## Rattus norvegicus Pigq (Phosphatidylinositol glycan anchor biosynthesis, class Q)

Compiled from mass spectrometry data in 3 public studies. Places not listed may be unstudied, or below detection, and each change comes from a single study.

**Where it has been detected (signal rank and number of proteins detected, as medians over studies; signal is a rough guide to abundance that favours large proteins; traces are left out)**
INS-1E cells | no. 6100 of 10000 (1 study)

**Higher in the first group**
Tbx18 transduction vs GFP transduction [neonatal rat ventricular myocytes in culture]: 1.3× (n=5)

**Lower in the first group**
7-day myotubes vs undifferentiated myoblasts [membrane-enriched fraction of rat L6 myoblast cell line differentiated into myotubes]: 1.4× (n=3)

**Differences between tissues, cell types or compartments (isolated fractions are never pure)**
membrane fraction vs total lysate [Rattus norvegicus INS-1E cells]: 2.2× higher (n=3)